Drosophila melanogaster CG9776, Zinc finger matrin-type protein CG9776

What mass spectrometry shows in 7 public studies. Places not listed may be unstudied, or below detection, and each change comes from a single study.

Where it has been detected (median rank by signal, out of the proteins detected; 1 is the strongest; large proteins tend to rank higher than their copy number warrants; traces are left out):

• S2R+ cells: #2500 of 4200 (1 study)
• testis: #3300 of 5700 (1 study)

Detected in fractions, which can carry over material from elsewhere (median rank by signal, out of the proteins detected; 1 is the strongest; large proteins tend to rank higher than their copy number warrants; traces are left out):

• Kc167 cells, nucleus: #690 of 3600 (1 study)
• embryo, nucleus: #980 of 3600 (1 study)

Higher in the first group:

• Fl(2)d knockdown vs lacZ control knockdown, in Drosophila S2R+ cells: 1.7-fold (n=4)

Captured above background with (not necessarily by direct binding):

• Panx-HA pull-down vs untagged control, in anti-HA pull-downs from Drosophila melanogaster: 7.3-fold (n=2)
• Nxf2-HA pull-down vs untagged control, in anti-HA pull-downs from Drosophila melanogaster: 8.6-fold (n=2)
• UV crosslinked vs non-crosslinked, in oligo-dT polyA+ RNA pull-downs from Drosophila S2 cells: 14-fold (n=3)
• formaldehyde crosslinked vs non-crosslinked, in oligo-dT polyA+ RNA pull-downs from Drosophila S2 cells: 21-fold (n=3)
• poly(I:C) vs poly(C), in nucleic acid affinity pull-downs from lysates of Drosophila melanogaster S2 cells: 2.8-fold (n=4)